**TG 16:0_35:0**

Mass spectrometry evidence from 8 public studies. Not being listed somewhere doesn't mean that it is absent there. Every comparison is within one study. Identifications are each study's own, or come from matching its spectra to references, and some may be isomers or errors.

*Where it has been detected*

• blood plasma (Homo sapiens): 3 studies
• blood serum (Homo sapiens): 1 study
• umbilical cord blood plasma (Homo sapiens): 1 study
• A549 cells (Homo sapiens): 1 study
• bone marrow-derived macrophages (Mus musculus): 1 study
• liver (Mus musculus): 1 study

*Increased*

• acetylated LDL preload vs untreated — bone marrow-derived macrophages from male C57BL/6J mice — 7.3-fold (n=4)
• TLR2 ligand (48 h) vs untreated — bone marrow-derived macrophages from male C57BL/6J mice — 2.5-fold (n=4)
• TLR3 ligand (48 h) vs untreated — bone marrow-derived macrophages from male C57BL/6J mice — 21-fold (n=4)
• TLR4 ligand (48 h) vs untreated — bone marrow-derived macrophages from male C57BL/6J mice — 36-fold (n=4); this study has 5 more such comparisons
• TLR2 ligand (24 h) vs untreated — bone marrow-derived macrophages differentiated in culture from C57BL/6J mice — 1.5-fold (n=4)
• TLR3 ligand (24 h) vs untreated — bone marrow-derived macrophages differentiated in culture from C57BL/6J mice — 2.6-fold (n=4)
• TLR4 ligand (24 h) vs untreated — bone marrow-derived macrophages differentiated in culture from C57BL/6J mice — 3.3-fold (n=4)
• TLR9 ligand (24 h) vs untreated — bone marrow-derived macrophages differentiated in culture from C57BL/6J mice — 1.6-fold (n=4); this study has 5 more such comparisons
• TLR2 ligand (48 h) vs untreated, wild type — bone marrow-derived macrophages from C57BL/6J mice — 5.9-fold (n=4)
• TLR3 ligand (48 h) vs untreated, wild type — bone marrow-derived macrophages from C57BL/6J mice — 12-fold (n=3)
• TLR4 ligand (48 h) vs untreated, wild type — bone marrow-derived macrophages from C57BL/6J mice — 30-fold (n=4)
• TLR2 ligand (48 h) vs untreated, TRIF knockout — bone marrow-derived macrophages from C57BL/6J mice — 4.2-fold (n=4); this study has 2 more such comparisons
• TLR2 ligand (48 h) vs untreated — bone marrow-derived macrophages from C57BL/6J mice — 4.6-fold (n=4)
• TLR3 ligand (48 h) vs untreated — bone marrow-derived macrophages from C57BL/6J mice — 22-fold (n=4)
• TLR4 ligand (48 h) vs untreated — bone marrow-derived macrophages from C57BL/6J mice — 30-fold (n=4)
• TLR7 ligand (48 h) vs untreated — bone marrow-derived macrophages from C57BL/6J mice — 25-fold (n=4); this study has 2 more such comparisons
• interferon-beta vs untreated — bone marrow-derived macrophages from C57BL/6J mice, wild-type — 2.7-fold (n=4)
• interferon-gamma vs untreated — bone marrow-derived macrophages from C57BL/6J mice, wild-type — 2.4-fold (n=4)
• TLR3 ligand vs untreated — bone marrow-derived macrophages from C57BL/6J mice, wild-type — 12-fold (n=4)
• TLR4 ligand vs untreated — bone marrow-derived macrophages from C57BL/6J mice, wild-type — 20-fold (n=4); this study has 4 more such comparisons

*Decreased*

• doxycycline vs no doxycycline, luciferase construct — human A549 lung cancer cells with doxycycline-inducible NRF2 shRNA and rescue construct — 2.2-fold (n=4)